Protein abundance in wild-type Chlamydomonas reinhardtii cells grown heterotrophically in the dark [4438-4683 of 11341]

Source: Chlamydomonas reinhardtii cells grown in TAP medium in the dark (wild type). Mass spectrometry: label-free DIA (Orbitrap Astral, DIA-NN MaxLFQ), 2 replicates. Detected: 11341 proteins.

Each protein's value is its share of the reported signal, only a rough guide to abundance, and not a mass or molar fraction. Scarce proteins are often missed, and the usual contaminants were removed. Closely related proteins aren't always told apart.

| symbol | protein name | amount (ppm) |
| --- | --- | --- |
| CHLRE_12g496800v5 | NADH dehydrogenase [ubiquinone] 1 alpha subcomplex assembly factor 3 | 13 |
| CHLRE_01g025350v5 | YdbS-like PH domain-containing protein | 13 |
| CHLRE_06g284450v5 | FCP1 homology domain-containing protein | 13 |
| CHLRE_12g525150v5 | Uncharacterized protein | 13 |
| CHLRE_07g315750v5 | Ketoreductase domain-containing protein | 13 |
| CHLRE_01g018600v5 | BAP29/BAP31 transmembrane domain-containing protein | 13 |
| Cre01.g800091_4532.1.p |  | 13 |
| CHLRE_09g394917v5 | Uncharacterized protein | 13 |
| CHLRE_03g180650v5 | PDZ domain-containing protein | 13 |
| CHLRE_11g475350v5 | Anamorsin homolog | 13 |
| CHLRE_05g232100v5 | Uncharacterized protein | 13 |
| CHLRE_16g676850v5 | AAA+ ATPase domain-containing protein | 13 |
| CHLRE_06g283634v5 | EF-hand domain-containing protein | 13 |
| CHLRE_03g174500v5 | Homeobox domain-containing protein | 13 |
| CHLRE_11g467784v5 | SOUL heme-binding protein | 13 |
| CHLRE_02g081176v5 | tRNA/rRNA methyltransferase SpoU type domain-containing protein | 13 |
| CHLRE_08g362550v5 | Uncharacterized protein | 13 |
| CHLRE_13g604300v5 | Uncharacterized protein | 13 |
| CHLRE_02g083065v5 | Aminopeptidase P N-terminal domain-containing protein | 13 |
| CHLRE_02g141506v5 | Exportin-T | 13 |
| CHLRE_16g653150v5 | Transglutaminase-like domain-containing protein | 13 |
| CHLRE_12g544400v5 | non-specific serine/threonine protein kinase | 13 |
| Cre12.g801416_4532.1.p |  | 13 |
| CreCp.g802316_4532.1.p |  | 13 |
| CHLRE_13g567901v5 | Uncharacterized protein | 13 |
| CHLRE_03g210513v5 | NADH:flavin oxidoreductase/NADH oxidase N-terminal domain-containing protein | 13 |
| CHLRE_14g632600v5 | BCNT-C domain-containing protein | 13 |
| Cre16.g687545_4532.1.p |  | 13 |
| CHLRE_06g258950v5 | Pherophorin domain-containing protein | 13 |
| CHLRE_10g424000v5 | Uncharacterized protein | 13 |
| CHLRE_15g635950v5 | EGF-like domain-containing protein | 13 |
| CHLRE_09g392400v5 | Protein Abitram | 13 |
| CHLRE_06g299500v5 | BAR domain-containing protein | 13 |
| CHLRE_14g630950v5 | Uncharacterized protein | 12 |
| CHLRE_03g145107v5 | Kinesin-like protein | 12 |
| CHLRE_11g475800v5 | Uncharacterized protein | 12 |
| CHLRE_03g170850v5 | Peptidase M11 gametolysin domain-containing protein | 12 |
| CHLRE_10g464850v5 | peptide-methionine (S)-S-oxide reductase | 12 |
| CHLRE_13g562400v5 | TF-B3 domain-containing protein | 12 |
| CHLRE_10g423800v5 | Uncharacterized protein | 12 |
| CHLRE_08g384355v5 | NOG1 N-terminal helical domain-containing protein | 12 |
| CHLRE_12g522000v5 | Uncharacterized protein | 12 |
| CHLRE_17g721800v5 | Uncharacterized protein | 12 |
| CHLRE_05g237150v5 | Uncharacterized protein | 12 |
| CHLRE_02g145000v5 | Ribosome-binding factor A | 12 |
| CHLRE_11g467541v5 | CBS domain-containing protein | 12 |
| CHLRE_17g729850v5 | Central apparatus associated protein C1a-18 | 12 |
| CHLRE_19g750497v5 | RAP domain-containing protein | 12 |
| CHLRE_03g144404v5 | Tubulin--tyrosine ligase-like protein 5 | 12 |
| CHLRE_07g315050v5 | folate gamma-glutamyl hydrolase | 12 |
| CHLRE_09g412750v5 | non-specific serine/threonine protein kinase | 12 |
| CHLRE_01g032500v5 | J domain-containing protein | 12 |
| CHLRE_12g531150v5 | Ribokinase | 12 |
| CHLRE_16g677900v5 | Uncharacterized protein | 12 |
| Cre06.g800616_4532.1.p |  | 12 |
| CHLRE_02g082350v5 | Uncharacterized protein | 12 |
| CHLRE_03g179300v5 | Uncharacterized protein | 12 |
| CHLRE_12g485000v5 | Uncharacterized protein | 12 |
| CHLRE_16g686173v5 | PPIase cyclophilin-type domain-containing protein | 12 |
| CHLRE_06g252150v5 | Haloacid dehalogenase-like hydrolase | 12 |
| CHLRE_02g095650v5 | FAD-binding domain-containing protein | 12 |
| CHLRE_04g212300v5 | PPM-type phosphatase domain-containing protein | 12 |
| CHLRE_09g388615v5 | Protein pelota homolog | 12 |
| CHLRE_07g330950v5 | AP complex subunit sigma | 12 |
| CHLRE_16g649050v5 | guanylate cyclase | 12 |
| CHLRE_12g498800v5 | CRAL-TRIO domain-containing protein | 12 |
| CHLRE_07g325712v5 | Uncharacterized protein | 12 |
| CHLRE_05g238364v5 | Uncharacterized protein | 12 |
| CHLRE_16g666400v5 | Uncharacterized protein | 12 |
| CHLRE_13g571000v5 | Uncharacterized protein | 12 |
| CHLRE_06g286050v5 | Mitochondrial carrier protein | 12 |
| RSP14 | Radial spoke protein 14 | 12 |
| CHLRE_03g195550v5 | Uncharacterized protein | 12 |
| CHLRE_12g508550v5 | 3-methyl-2-oxobutanoate hydroxymethyltransferase | 12 |
| CHLRE_17g723900v5 | Uncharacterized protein | 12 |
| CHLRE_02g078885v5 | Importin N-terminal domain-containing protein | 12 |
| CHLRE_07g351300v5 | Anticodon-binding domain-containing protein | 12 |
| CHLRE_10g450550v5 | Rieske domain-containing protein | 12 |
| CHLRE_16g684250v5 | Uncharacterized protein | 12 |
| CHLRE_17g702800v5 | Uncharacterized protein | 12 |
| CHLRE_03g176700v5 | Small ribosomal subunit protein mS29 | 12 |
| CHLRE_16g648350v5 | proline dehydrogenase | 12 |
| CHLRE_12g516100v5 | Uncharacterized protein | 12 |
| CHLRE_12g529100v5 | V-ATPase proteolipid subunit C-like domain-containing protein | 12 |
| CHLRE_13g575600v5 | Uncharacterized protein | 12 |
| CHLRE_03g172150v5 | SEC7 domain-containing protein | 12 |
| CHLRE_03g158500v5 | Protein kinase domain-containing protein | 12 |
| CHLRE_13g561850v5 | Carbohydrate kinase PfkB domain-containing protein | 12 |
| CHLRE_02g108050v5 | Endoplasmic reticulum transmembrane protein | 12 |
| CHLRE_12g512400v5 | Nitrogen assimilation regulatory protein | 12 |
| CHLRE_09g406800v5 | Signal peptidase complex catalytic subunit SEC11 | 12 |
| CHLRE_06g274400v5 | Alpha N-terminal protein methyltransferase 1 | 12 |
| CHLRE_12g549200v5 | Nucleotide-diphospho-sugar transferase domain-containing protein | 12 |
| CHLRE_07g314200v5 | Protein kinase domain-containing protein | 12 |
| CHLRE_10g423450v5 | phosphopantothenoylcysteine decarboxylase | 12 |
| CHLRE_16g663150v5 | Uncharacterized protein | 12 |
| CHLRE_02g115150v5 | Peroxisomal membrane protein | 12 |
| CHLRE_09g398200v5 | DUF4110 domain-containing protein | 12 |
| CHLRE_03g188750v5 | DEAD box protein 1 | 12 |
| CHLRE_10g450850v5 | C2 domain-containing protein | 12 |
| CHLRE_06g264450v5 | Amino acid transporter transmembrane domain-containing protein | 12 |
| CHLRE_10g428664v5 | Uncharacterized protein | 12 |
| CHLRE_03g195750v5 | Uncharacterized protein | 12 |
| CHLRE_17g718200v5 | Uncharacterized protein | 12 |
| CHLRE_07g325450v5 | Steroid 5-alpha reductase C-terminal domain-containing protein | 12 |
| CHLRE_03g178050v5 | Uncharacterized protein | 12 |
| CHLRE_05g239100v5 | tetrahydrofolate synthase | 12 |
| CHLRE_12g483600v5 | Uncharacterized protein | 12 |
| CHLRE_01g031200v5 | Signal recognition particle 14 kDa protein | 12 |
| CHLRE_13g588310v5 | Uncharacterized protein | 12 |
| CHLRE_13g580700v5 | Peptidase M20 dimerisation domain-containing protein | 12 |
| CHLRE_14g624850v5 | Uncharacterized protein | 12 |
| CHLRE_09g400960v5 | Glycosyltransferase | 12 |
| CHLRE_03g144867v5 | CTLH domain-containing protein | 12 |
| CHLRE_12g497900v5 | Uncharacterized protein | 12 |
| CHLRE_15g638450v5 | RAP domain-containing protein | 12 |
| Cre04.g800465_4532.1.p |  | 12 |
| CHLRE_16g672350v5 | RING-type E3 ubiquitin transferase BRCA1 | 12 |
| CHLRE_08g385850v5 | Protein kinase domain-containing protein | 12 |
| CHLRE_14g617100v5 | Uncharacterized protein | 12 |
| CHLRE_16g692250v5 | BZIP domain-containing protein | 12 |
| CHLRE_02g092250v5 | peptidylprolyl isomerase | 12 |
| CHLRE_03g146587v5 | Flagellar associated protein | 12 |
| Cre12.g801389_4532.1.p |  | 12 |
| CHLRE_06g278178v5 | Uncharacterized protein | 12 |
| CHLRE_12g485750v5 | STEEP1 domain-containing protein | 12 |
| CHLRE_07g328050v5 | ENT domain-containing protein | 12 |
| CHLRE_14g633100v5 | Uncharacterized protein | 12 |
| CHLRE_06g264550v5 | Uncharacterized protein | 12 |
| Cre17.g711150_4532.1.p |  | 12 |
| CHLRE_01g002950v5 | Uncharacterized protein | 12 |
| CHLRE_12g522050v5 | Peptidase M16 C-terminal domain-containing protein | 12 |
| CHLRE_09g386736v5 | Cilia- and flagella-associated protein 44 | 12 |
| CHLRE_03g168850v5 | Uncharacterized protein | 12 |
| CHLRE_14g613200v5 | CobW C-terminal domain-containing protein | 12 |
| CHLRE_02g106550v5 | Survival of motor neuron-related-splicing factor 30 | 12 |
| CHLRE_03g203600v5 | glycerophosphodiester phosphodiesterase | 12 |
| CHLRE_02g145250v5 | 40S ribosomal protein S27 | 12 |
| CHLRE_10g427800v5 | WSC domain-containing protein | 12 |
| CHLRE_10g461350v5 | Uncharacterized protein | 12 |
| CHLRE_02g142000v5 | SUMO-conjugating enzyme UBC9 | 12 |
| CHLRE_12g547250v5 | Uncharacterized protein | 12 |
| CHLRE_13g602300v5 | NOL1/NOP2/Sun domain family member 4 | 12 |
| CHLRE_17g720350v5 | Uncharacterized protein | 12 |
| CHLRE_14g620150v5 | Peptidase M48 domain-containing protein | 12 |
| CHLRE_12g553050v5 | RRM Nup35-type domain-containing protein | 12 |
| CHLRE_12g550900v5 | SSD domain-containing protein | 12 |
| CHLRE_16g691440v5 | Cilia- and flagella-associated protein 43 | 12 |
| CHLRE_02g140900v5 | Uncharacterized protein | 12 |
| CHLRE_10g421079v5 | Uncharacterized protein | 12 |
| CHLRE_17g718250v5 | RmlD-like substrate binding domain-containing protein | 12 |
| CHLRE_02g115000v5 | Uncharacterized protein | 12 |
| Cre15.g801719_4532.1.p |  | 12 |
| CHLRE_16g660750v5 | C2 domain-containing protein | 12 |
| CHLRE_07g334025v5 | Uncharacterized protein | 12 |
| CHLRE_17g735800v5 | Uncharacterized protein | 12 |
| CHLRE_17g704350v5 | VOC domain-containing protein | 12 |
| CHLRE_09g392579v5 | Uncharacterized protein | 12 |
| CHLRE_12g560200v5 | Glucosamine 6-phosphate N-acetyltransferase | 12 |
| CHLRE_10g422150v5 | Lysosomal Pro-X carboxypeptidase | 12 |
| Cre03.g800364_4532.1.p |  | 12 |
| CHLRE_13g564550v5 | DNA-directed RNA polymerase III subunit RPC9 | 12 |
| CHLRE_11g476800v5 | Large ribosomal subunit protein uL15/eL18 domain-containing protein | 12 |
| CHLRE_09g412880v5 | Uncharacterized protein | 12 |
| CHLRE_03g145887v5 | Sec-independent protein translocase protein TatC | 12 |
| CHLRE_04g233003v5 | Uncharacterized protein | 12 |
| Cre12.g554250_4532.1.p |  | 12 |
| CHLRE_09g401700v5 | Uncharacterized protein | 12 |
| CHLRE_01g055416v5 | Uncharacterized protein | 12 |
| CHLRE_11g475400v5 | MPN domain-containing protein | 12 |
| CHLRE_11g467708v5 | Uncharacterized protein | 12 |
| CHLRE_03g204353v5 | Uncharacterized protein | 12 |
| CHLRE_14g626500v5 | Uncharacterized protein | 12 |
| CHLRE_13g589050v5 | RAMA domain-containing protein | 12 |
| CHLRE_09g405500v5 | Uncharacterized protein | 12 |
| CHLRE_10g428900v5 | RNA-binding S4 domain-containing protein | 12 |
| CHLRE_12g532300v5 | Uncharacterized protein | 12 |
| CHLRE_01g031050v5 | Transcription elongation factor SPT5 | 12 |
| CHLRE_09g405200v5 | Uncharacterized protein | 12 |
| CHLRE_05g240650v5 | DnaJ-like protein | 12 |
| CHLRE_14g618200v5 | Uncharacterized protein | 12 |
| CHLRE_07g347250v5 | Uncharacterized protein | 12 |
| CHLRE_05g245350v5 | Uncharacterized protein | 12 |
| CHLRE_12g529150v5 | protein-serine/threonine phosphatase | 12 |
| CHLRE_12g489950v5 | Uncharacterized protein | 12 |
| CHLRE_03g145907v5 | Putative tRNA (cytidine(32)/guanosine(34)-2'-O)-methyltransferase | 12 |
| CHLRE_01g013550v5 | Uncharacterized protein | 12 |
| CHLRE_08g364862v5 | Protein kinase domain-containing protein | 12 |
| CHLRE_06g286000v5 | Uncharacterized protein | 12 |
| CHLRE_13g587500v5 | Amine oxidase domain-containing protein | 12 |
| CHLRE_03g148250v5 | PHD-type domain-containing protein | 12 |
| CHLRE_03g165550v5 | Uncharacterized protein | 11 |
| CHLRE_13g606750v5 | C3H1-type domain-containing protein | 11 |
| CHLRE_09g396772v5 | Peptidase M11 gametolysin domain-containing protein | 11 |
| CHLRE_17g734350v5 | Uncharacterized protein | 11 |
| CHLRE_01g013150v5 | (S)-ureidoglycine aminohydrolase cupin domain-containing protein | 11 |
| CHLRE_04g218300v5 | U3 small nucleolar RNA-associated protein 25 | 11 |
| CHLRE_02g117550v5 | Uncharacterized protein | 11 |
| CHLRE_08g386000v5 | Agenet-like domain-containing protein | 11 |
| CHLRE_09g409200v5 | Uncharacterized protein | 11 |
| CHLRE_17g714800v5 | Hydroxyproline-rich cell wall protein | 11 |
| CHLRE_09g412350v5 | Fe2OG dioxygenase domain-containing protein | 11 |
| Cre31.g802197_4532.1.p |  | 11 |
| CHLRE_03g165900v5 | Phosphoglycerate mutase-like protein | 11 |
| CHLRE_17g741550v5 | Cwf19-like C-terminal domain-containing protein | 11 |
| CHLRE_10g461000v5 | Uncharacterized protein | 11 |
| CHLRE_14g608850v5 | CSN8/PSMD8/EIF3K domain-containing protein | 11 |
| CHLRE_10g432850v5 | Flagellar associated protein | 11 |
| CHLRE_03g166750v5 | Protein kinase domain-containing protein | 11 |
| CHLRE_18g749947v5 | EFHB C-terminal EF-hand domain-containing protein | 11 |
| CHLRE_10g437150v5 | Pentacotripeptide-repeat region of PRORP domain-containing protein | 11 |
| CHLRE_06g292100v5 | Uncharacterized protein | 11 |
| CHLRE_05g241639v5 | YchJ-like middle NTF2-like domain-containing protein | 11 |
| CHLRE_16g685050v5 | Uncharacterized protein | 11 |
| CHLRE_10g438250v5 | Uncharacterized protein | 11 |
| CHLRE_01g010832v5 | Peptidase C1A papain C-terminal domain-containing protein | 11 |
| CHLRE_07g349700v5 | NAD(P)-binding domain-containing protein | 11 |
| CHLRE_16g686900v5 | DUF1754-domain-containing protein | 11 |
| CHLRE_13g586400v5 | Isopenicillin N synthase-like Fe(2+) 2OG dioxygenase domain-containing protein | 11 |
| CHLRE_01g029350v5 | Uncharacterized protein | 11 |
| CHLRE_13g604600v5 | Small acidic protein-like domain-containing protein | 11 |
| CHLRE_13g576200v5 | Uncharacterized protein | 11 |
| CHLRE_02g095127v5 | NADP-dependent oxidoreductase domain-containing protein | 11 |
| CHLRE_02g114450v5 | Uncharacterized protein | 11 |
| CHLRE_14g632767v5 | Phosphotyrosine protein phosphatase I domain-containing protein | 11 |
| CHLRE_12g506400v5 | Uncharacterized protein | 11 |
| CHLRE_10g420150v5 | RAP domain-containing protein | 11 |
| CHLRE_06g288650v5 | Fatty acid desaturase domain-containing protein | 11 |
| CHLRE_16g688800v5 | Uncharacterized protein | 11 |
| CHLRE_07g357950v5 | F-box domain-containing protein | 11 |
| CHLRE_08g358751v5 | Uncharacterized protein | 11 |
| CHLRE_10g457500v5 | Association with the SNF1 complex (ASC) domain-containing protein | 11 |
| CHLRE_12g547100v5 | Methyltransferase type 11 domain-containing protein | 11 |
| CHLRE_16g685217v5 | Nucleoporin p58/p45 | 11 |
| CHLRE_03g172600v5 | RING-type domain-containing protein | 11 |
| Cre15.g801701_4532.1.p |  | 11 |
| CHLRE_07g327900v5 | Uncharacterized protein | 11 |
| CHLRE_06g257900v5 | MRH domain-containing protein | 11 |
| CHLRE_03g165450v5 | Uncharacterized protein | 11 |
| CHLRE_13g588550v5 | Uncharacterized protein | 11 |
| CHLRE_03g146287v5 | Serine aminopeptidase S33 domain-containing protein | 11 |
| CHLRE_10g424150v5 | Transcription initiation factor IIA subunit 2 | 11 |
| CHLRE_01g021750v5 | Uncharacterized protein | 11 |
| CHLRE_17g738950v5 | MYND-type domain-containing protein | 11 |
| CHLRE_03g194150v5 | Fcf2 pre-rRNA processing C-terminal domain-containing protein | 11 |
| CHLRE_14g615450v5 | Uncharacterized protein | 11 |